## Ventricular lipids in male mice homozygous for a constitutively active PI3K transgene versus non-transgenic

This comparison uses ventricles from about 20-week-old male FVB/N mice. One group carries two copies of a heart-specific, constitutively active class IA PI3K transgene and the other no transgene. Constitutive PI3K activity drives Akt-dependent physiological heart enlargement. Lipids were measured by targeted LC-MS/MS.

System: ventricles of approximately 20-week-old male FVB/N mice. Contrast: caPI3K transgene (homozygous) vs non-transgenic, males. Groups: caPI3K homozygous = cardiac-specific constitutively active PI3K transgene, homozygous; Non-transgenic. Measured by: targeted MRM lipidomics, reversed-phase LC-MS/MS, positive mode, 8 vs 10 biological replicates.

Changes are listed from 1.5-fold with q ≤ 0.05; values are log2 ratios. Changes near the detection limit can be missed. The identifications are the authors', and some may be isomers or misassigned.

Of 621 compounds tested, 9 were higher and 1 lower in “caPI3K homozygous” than in “Non-transgenic”.

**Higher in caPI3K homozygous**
PC P-16:0/18:1: +1.1, 8/8 agree, q=3e-06; PC P-18:1/18:1: +1.0, 8/8 agree, q=0.0002; PE 16:1_18:2: +0.9, 8/8 agree, q=0.02; PE O-18:1/18:2: +0.7, 8/8 agree, q=0.003; PE 16:0_18:2: +0.7, 8/8 agree, q=0.002; PE 18:1_18:2: +0.7, 8/8 agree, q=0.005; PE P-18:1/18:2: +0.7, 7/8 agree, q=0.007; PE 18:0_18:2: +0.7, 8/8 agree, q=0.004; PC 18:0_18:1: +0.6, 8/8 agree, q=0.008.

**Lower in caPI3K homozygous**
PC 44:12: -0.8, 8/8 agree, q=0.05.

Most increases are plasmalogen phosphatidylcholines (PC P-16:0/18:1, PC P-18:1/18:1) and phosphatidylethanolamines carrying linoleate (18:2). The single decrease is PC 44:12, a very long polyunsaturated species.